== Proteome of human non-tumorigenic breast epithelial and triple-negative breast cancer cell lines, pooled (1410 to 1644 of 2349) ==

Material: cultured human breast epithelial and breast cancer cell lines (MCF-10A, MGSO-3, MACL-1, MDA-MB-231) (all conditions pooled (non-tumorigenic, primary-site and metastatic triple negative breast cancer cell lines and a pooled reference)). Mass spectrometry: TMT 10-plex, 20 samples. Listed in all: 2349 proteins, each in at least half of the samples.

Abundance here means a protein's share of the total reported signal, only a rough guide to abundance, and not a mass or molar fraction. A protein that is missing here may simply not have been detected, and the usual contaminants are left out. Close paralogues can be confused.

1410. SERPINB6 (Serpin B6)	110 ppm
1411. HEBP1 (Heme-binding protein 1)	110 ppm
1412. SRSF11 (Serine/arginine-rich splicing factor 11)	110 ppm
1413. VPS26A (Vacuolar protein sorting-associated protein 26A)	110 ppm
1414. SH3GLB1 (Endophilin-B1)	110 ppm
1415. RAB27B (Ras-related protein Rab-27B)	110 ppm
1416. PFAS (Phosphoribosylformylglycinamidine synthase)	110 ppm
1417. AKAP8 (A-kinase anchor protein 8)	110 ppm
1418. MLEC (Malectin)	110 ppm
1419. UBE2K (Ubiquitin-conjugating enzyme E2 K)	110 ppm
1420. FLII (Protein flightless-1 homolog)	110 ppm
1421. NDUFA5 (NADH dehydrogenase [ubiquinone] 1 alpha subcomplex subunit 5)	110 ppm
1422. SCAF4/SCAF8 (SR-related and CTD-associated factor 4)	110 ppm
1423. PC (Pyruvate carboxylase, mitochondrial)	110 ppm
1424. ENY2 (Transcription and mRNA export factor ENY2)	110 ppm
1425. GPX1 (Glutathione peroxidase 1)	110 ppm
1426. CNOT1 (CCR4-NOT transcription complex subunit 1)	110 ppm
1427. PKP3 (Plakophilin-3)	110 ppm
1428. HSP90AB2P (Putative heat shock protein HSP 90-beta 2)	110 ppm
1429. CYRIB (CYFIP-related Rac1 interactor B)	110 ppm
1430. PPIC (Peptidyl-prolyl cis-trans isomerase C)	100 ppm
1431. PLRG1 (Pleiotropic regulator 1)	100 ppm
1432. TBRG4 (FAST kinase domain-containing protein 4)	100 ppm
1433. PPP1R18 (Phostensin)	100 ppm
1434. RAI14 (Ankycorbin)	100 ppm
1435. FABP5 (Fatty acid-binding protein 5)	100 ppm
1436. OCIAD2 (OCIA domain-containing protein 2)	100 ppm
1437. FRG1 (Protein FRG1)	100 ppm
1438. NCAPH (Condensin complex subunit 2)	100 ppm
1439. EMC7 (Endoplasmic reticulum membrane protein complex subunit 7)	100 ppm
1440. ABCF3 (ATP-binding cassette sub-family F member 3)	100 ppm, detected in 10 of 20
1441. ZYX (Zyxin)	100 ppm
1442. NME1 (Nucleoside diphosphate kinase A)	100 ppm
1443. NDUFA2 (NADH dehydrogenase [ubiquinone] 1 alpha subcomplex subunit 2)	100 ppm
1444. LNPK (Endoplasmic reticulum junction formation protein lunapark)	100 ppm
1445. LAMTOR1 (Ragulator complex protein LAMTOR1)	100 ppm
1446. UBE2G2 (Ubiquitin-conjugating enzyme E2 G2)	100 ppm
1447. SNRPE (Small nuclear ribonucleoprotein E)	100 ppm
1448. GOLGA4 (Golgin subfamily A member 4)	100 ppm
1449. DRG1 (Developmentally-regulated GTP-binding protein 1)	100 ppm
1450. STAG2 (Cohesin subunit SA-2)	100 ppm
1451. CCDC86 (Coiled-coil domain-containing protein 86)	100 ppm
1452. ACTL6A (Actin-like protein 6A)	100 ppm
1453. RACGAP1 (Rac GTPase-activating protein 1)	100 ppm
1454. LMAN2 (Vesicular integral-membrane protein VIP36)	100 ppm
1455. ACSL1 (Long-chain-fatty-acid--CoA ligase 1)	100 ppm
1456. HACD3 (Very-long-chain (3R)-3-hydroxyacyl-CoA dehydratase 3)	100 ppm
1457. CPOX (Oxygen-dependent coproporphyrinogen-III oxidase, mitochondrial)	100 ppm
1458. TOP2B (DNA topoisomerase 2-beta)	100 ppm
1459. RPF2 (Ribosome production factor 2 homolog)	100 ppm
1460. ALDH1B1 (Aldehyde dehydrogenase X, mitochondrial)	100 ppm
1461. EIF4E (Eukaryotic translation initiation factor 4E)	100 ppm
1462. PLS1 (Plastin-1)	100 ppm
1463. KRR1 (KRR1 small subunit processome component homolog)	100 ppm
1464. HTATSF1 (17S U2 SnRNP complex component HTATSF1)	100 ppm
1465. CSPG4 (Chondroitin sulfate proteoglycan 4)	99 ppm
1466. CPNE1 (Copine-1)	99 ppm
1467. DNAJC3 (DnaJ homolog subfamily C member 3)	99 ppm
1468. SHMT1 (Serine hydroxymethyltransferase, cytosolic)	99 ppm
1469. NPLOC4 (Nuclear protein localization protein 4 homolog)	99 ppm
1470. MCCC2 (Methylcrotonoyl-CoA carboxylase beta chain, mitochondrial)	98 ppm
1471. PCBP2 (Poly(rC)-binding protein 2)	98 ppm
1472. SGPL1 (Sphingosine-1-phosphate lyase 1)	98 ppm
1473. PARL (Presenilin-associated rhomboid-like protein, mitochondrial)	98 ppm
1474. DDX51 (ATP-dependent RNA helicase DDX51)	98 ppm
1475. PCNP (PEST proteolytic signal-containing nuclear protein)	98 ppm
1476. CFDP1 (Craniofacial development protein 1)	98 ppm
1477. EMC4 (ER membrane protein complex subunit 4)	98 ppm
1478. SDF4 (45 kDa calcium-binding protein)	98 ppm
1479. FKBP2 (Peptidyl-prolyl cis-trans isomerase FKBP2)	97 ppm
1480. POLR2H (DNA-directed RNA polymerases I, II, and III subunit RPABC3)	97 ppm
1481. PRRC2A (Protein PRRC2A)	97 ppm
1482. MRE11 (Double-strand break repair protein MRE11)	97 ppm
1483. MRPL15 (Large ribosomal subunit protein uL15m)	97 ppm
1484. YES1 (Tyrosine-protein kinase Yes)	97 ppm
1485. CSNK2A2 (Casein kinase II subunit alpha')	97 ppm, detected in 10 of 20
1486. AFDN (Afadin)	97 ppm
1487. ZCCHC8 (Zinc finger CCHC domain-containing protein 8)	97 ppm
1488. STK10 (Serine/threonine-protein kinase 10)	97 ppm
1489. CAPN1 (Calpain-1 catalytic subunit)	96 ppm
1490. EMC2 (ER membrane protein complex subunit 2)	96 ppm
1491. UBE2I (SUMO-conjugating enzyme UBC9)	96 ppm
1492. COMT (Catechol O-methyltransferase)	96 ppm
1493. DDRGK1 (DDRGK domain-containing protein 1)	96 ppm
1494. SAP30BP (SAP30-binding protein)	96 ppm
1495. AKR1B10 (Aldo-keto reductase family 1 member B10)	95 ppm
1496. WDR82 (WD repeat-containing protein 82)	95 ppm
1497. GOLGA2 (Golgin subfamily A member 2)	95 ppm
1498. PRPF3 (U4/U6 small nuclear ribonucleoprotein Prp3)	95 ppm
1499. WFS1 (Wolframin)	95 ppm
1500. DNTTIP2 (Deoxynucleotidyltransferase terminal-interacting protein 2)	95 ppm
1501. GBF1 (Golgi-specific brefeldin A-resistance guanine nucleotide exchange factor 1)	94 ppm
1502. TM9SF4 (Transmembrane 9 superfamily member 4)	94 ppm
1503. BYSL (Bystin)	94 ppm
1504. PLOD1 (Procollagen-lysine,2-oxoglutarate 5-dioxygenase 1)	94 ppm
1505. PTGES (Prostaglandin E synthase)	94 ppm
1506. DCTN4 (Dynactin subunit 4)	94 ppm
1507. KPNA2 (Importin subunit alpha-1)	93 ppm
1508. MFAP1 (Microfibrillar-associated protein 1)	93 ppm
1509. EPB41L1 (Band 4.1-like protein 1)	93 ppm
1510. SPTLC2 (Serine palmitoyltransferase 2)	93 ppm
1511. RAB23 (Ras-related protein Rab-23)	93 ppm
1512. RING1 (E3 ubiquitin-protein ligase RING1)	92 ppm
1513. MAFK/MAFG (Transcription factor MafK)	92 ppm
1514. SPANXB1 (Sperm protein associated with the nucleus on the X chromosome B1)	92 ppm
1515. SUPT5H (Transcription elongation factor SPT5)	92 ppm
1516. YME1L1 (ATP-dependent zinc metalloprotease YME1L1)	92 ppm
1517. NCBP1 (Nuclear cap-binding protein subunit 1)	92 ppm
1518. LARP7 (La-related protein 7)	91 ppm
1519. TUBB6 (Tubulin beta-6 chain)	91 ppm
1520. PGRMC2 (Membrane-associated progesterone receptor component 2)	91 ppm
1521. DR1 (Protein Dr1)	91 ppm
1522. TTN (Titin)	91 ppm
1523. CRYZ (Quinone oxidoreductase)	91 ppm
1524. EXOSC4 (Exosome complex component RRP41)	90 ppm
1525. YTHDF2 (YTH domain-containing family protein 2)	90 ppm
1526. CDK5RAP3 (CDK5 regulatory subunit-associated protein 3)	90 ppm
1527. CSTB (Cystatin-B)	90 ppm
1528. HIBADH (3-hydroxyisobutyrate dehydrogenase, mitochondrial)	90 ppm
1529. BOP1 (Ribosome biogenesis protein BOP1)	90 ppm
1530. ARL2 (ADP-ribosylation factor-like protein 2)	90 ppm
1531. TIA1 (Cytotoxic granule associated RNA binding protein TIA1)	90 ppm
1532. CTSA (Lysosomal protective protein)	90 ppm
1533. RAD21 (Double-strand-break repair protein rad21 homolog)	90 ppm
1534. CSRP2 (Cysteine and glycine-rich protein 2)	90 ppm
1535. XAB2 (Pre-mRNA-splicing factor SYF1)	90 ppm
1536. MYH11 (Myosin-11)	89 ppm
1537. MTX2 (Metaxin-2)	89 ppm
1538. PPP5C (Serine/threonine-protein phosphatase 5)	89 ppm
1539. ABI1 (Abl interactor 1)	89 ppm
1540. MRPS34 (Small ribosomal subunit protein mS34)	88 ppm
1541. IMP4 (U3 small nucleolar ribonucleoprotein protein IMP4)	88 ppm
1542. NOP10 (H/ACA ribonucleoprotein complex subunit 3)	88 ppm
1543. PXN (Paxillin)	88 ppm
1544. RFC4 (Replication factor C subunit 4)	88 ppm
1545. ABCC1 (Multidrug resistance-associated protein 1)	88 ppm
1546. DIS3 (Exosome complex exonuclease RRP44)	88 ppm
1547. FMR1 (Fragile X messenger ribonucleoprotein 1)	87 ppm
1548. NEDD8 (Ubiquitin-like protein NEDD8)	87 ppm
1549. HK2 (Hexokinase-2)	86 ppm
1550. TIMM17A (Mitochondrial import inner membrane translocase subunit Tim17-A)	86 ppm
1551. HINT2 (Adenosine 5'-monophosphoramidase HINT2)	86 ppm
1552. NOP14 (Nucleolar protein 14)	86 ppm
1553. RER1 (Protein RER1)	86 ppm
1554. CD9 (CD9 antigen)	86 ppm
1555. MTARC2 (Mitochondrial amidoxime reducing component 2)	86 ppm
1556. GNAI3 (Guanine nucleotide-binding protein G(i) subunit alpha-3)	85 ppm
1557. TMEM214 (Transmembrane protein 214)	85 ppm
1558. TOMM22 (Mitochondrial import receptor subunit TOM22 homolog)	85 ppm
1559. GOLPH3 (Golgi phosphoprotein 3)	85 ppm
1560. DYNLT1 (Dynein light chain Tctex-type 1)	85 ppm
1561. CSNK1A1/CSNK1A1L (Casein kinase I isoform alpha)	85 ppm
1562. TNFAIP2 (Tumor necrosis factor alpha-induced protein 2)	85 ppm
1563. CAVIN2 (Caveolae-associated protein 2)	85 ppm
1564. NDUFA10 (NADH dehydrogenase [ubiquinone] 1 alpha subcomplex subunit 10, mitochondrial)	85 ppm
1565. CLPB (Mitochondrial disaggregase)	84 ppm
1566. GLYR1 (Cytokine-like nuclear factor N-PAC)	84 ppm
1567. TACC1 (Transforming acidic coiled-coil-containing protein 1)	84 ppm
1568. WTAP (Pre-mRNA-splicing regulator WTAP)	84 ppm
1569. YAP1 (Transcriptional coactivator YAP1)	84 ppm, detected in 10 of 20
1570. H1-10 (Histone H1.10)	84 ppm
1571. PMM2 (Phosphomannomutase 2)	83 ppm
1572. NIP7 (60S ribosome subunit biogenesis protein NIP7 homolog)	83 ppm
1573. FAM98B (Protein FAM98B)	83 ppm
1574. SMARCE1 (SWI/SNF-related matrix-associated actin-dependent regulator of chromatin subfamily E member 1)	83 ppm
1575. MRPL17 (Large ribosomal subunit protein bL17m)	83 ppm
1576. NOP16 (Nucleolar protein 16)	83 ppm
1577. TFAM (Transcription factor A, mitochondrial)	83 ppm
1578. S100A16 (Protein S100-A16)	83 ppm
1579. PCM1 (Pericentriolar material 1 protein)	82 ppm
1580. NAPA (Alpha-soluble NSF attachment protein)	82 ppm
1581. HAGH (Hydroxyacylglutathione hydrolase, mitochondrial)	82 ppm
1582. NDRG1 (Protein NDRG1)	82 ppm
1583. SGTA (Small glutamine-rich tetratricopeptide repeat-containing protein alpha)	82 ppm
1584. MRPS9 (Small ribosomal subunit protein uS9m)	82 ppm
1585. WDR5 (WD repeat-containing protein 5)	82 ppm
1586. GNPDA1 (Glucosamine-6-phosphate deaminase 1)	81 ppm
1587. ALDH9A1 (4-trimethylaminobutyraldehyde dehydrogenase)	81 ppm
1588. DYNC1LI1 (Cytoplasmic dynein 1 light intermediate chain 1)	81 ppm
1589. ILVBL (2-hydroxyacyl-CoA lyase 2)	80 ppm
1590. DIDO1 (Death-inducer obliterator 1)	80 ppm
1591. ENAH (Protein enabled homolog)	80 ppm
1592. CYFIP1/CYFIP2 (Cytoplasmic FMR1-interacting protein 1)	80 ppm
1593. DPY30 (Protein dpy-30 homolog)	80 ppm
1594. GPRC5A (Retinoic acid-induced protein 3)	80 ppm
1595. EXOC7 (Exocyst complex component 7)	79 ppm
1596. POP1 (Ribonucleases P/MRP protein subunit POP1)	79 ppm
1597. GATAD2B (Transcriptional repressor p66-beta)	79 ppm
1598. STX4 (Syntaxin-4)	79 ppm
1599. PAWR (PRKC apoptosis WT1 regulator protein)	79 ppm
1600. MRPL41 (Large ribosomal subunit protein mL41)	79 ppm, detected in 10 of 20
1601. EIF2AK2 (Interferon-induced, double-stranded RNA-activated protein kinase)	79 ppm
1602. M6PR (Cation-dependent mannose-6-phosphate receptor)	78 ppm
1603. ISY1 (Pre-mRNA-splicing factor ISY1 homolog)	78 ppm
1604. ROCK2 (Rho-associated protein kinase 2)	78 ppm
1605. POM121C/POM121 (Nuclear envelope pore membrane protein POM 121C)	78 ppm
1606. TPX2 (Targeting protein for Xklp2)	78 ppm
1607. GOLGB1 (Golgin subfamily B member 1)	78 ppm
1608. THOC2 (THO complex subunit 2)	78 ppm
1609. RDH14 (Retinol dehydrogenase 14)	78 ppm
1610. GOSR2 (Golgi SNAP receptor complex member 2)	77 ppm
1611. SLC16A3 (Monocarboxylate transporter 4)	77 ppm
1612. LIG3 (DNA ligase 3)	77 ppm
1613. MACF1 (Microtubule-actin cross-linking factor 1, isoforms 1/2/3/4/5)	77 ppm
1614. PYCR1 (Pyrroline-5-carboxylate reductase 1, mitochondrial)	77 ppm
1615. OXSR1 (Serine/threonine-protein kinase OSR1)	77 ppm
1616. WDR36 (WD repeat-containing protein 36)	77 ppm
1617. GIPC1 (PDZ domain-containing protein GIPC1)	77 ppm
1618. ACOT9 (Acyl-coenzyme A thioesterase 9, mitochondrial)	77 ppm
1619. YBX3 (Y-box-binding protein 3)	77 ppm
1620. NPM3 (Nucleoplasmin-3)	76 ppm
1621. GORASP2 (Golgi reassembly-stacking protein 2)	76 ppm
1622. ADK (Adenosine kinase)	76 ppm
1623. WDR77 (Methylosome protein WDR77)	76 ppm
1624. SMCHD1 (Structural maintenance of chromosomes flexible hinge domain-containing protein 1)	76 ppm
1625. MBD3 (Methyl-CpG-binding domain protein 3)	75 ppm
1626. COX7A2L (Cytochrome c oxidase subunit 7A2-like, mitochondrial)	75 ppm
1627. COPS7A (COP9 signalosome complex subunit 7a)	75 ppm
1628. CEBPZ (CCAAT/enhancer-binding protein zeta)	75 ppm
1629. PPIL4 (Peptidyl-prolyl cis-trans isomerase-like 4)	75 ppm
1630. PPL (Periplakin)	75 ppm
1631. MRPL53 (Large ribosomal subunit protein mL53)	74 ppm
1632. GBA1 (Lysosomal acid glucosylceramidase)	74 ppm, detected in 10 of 20
1633. PFKL (ATP-dependent 6-phosphofructokinase, liver type)	74 ppm
1634. NDUFA13 (NADH dehydrogenase [ubiquinone] 1 alpha subcomplex subunit 13)	74 ppm
1635. RANBP9 (Ran-binding protein 9)	74 ppm
1636. PSME3IP1 (PSME3-interacting protein)	74 ppm
1637. ARPC1A (Actin-related protein 2/3 complex subunit 1A)	74 ppm
1638. ZW10 (Centromere/kinetochore protein zw10 homolog)	74 ppm
1639. DERL1 (Derlin-1)	73 ppm
1640. ACOT13 (Acyl-coenzyme A thioesterase 13)	73 ppm
1641. SRP9 (Signal recognition particle 9 kDa protein)	73 ppm
1642. SLC12A2 (Solute carrier family 12 member 2)	73 ppm
1643. CSTF2/CSTF2T (Cleavage stimulation factor subunit 2)	73 ppm
1644. PURA (Transcriptional activator protein Pur-alpha)	73 ppm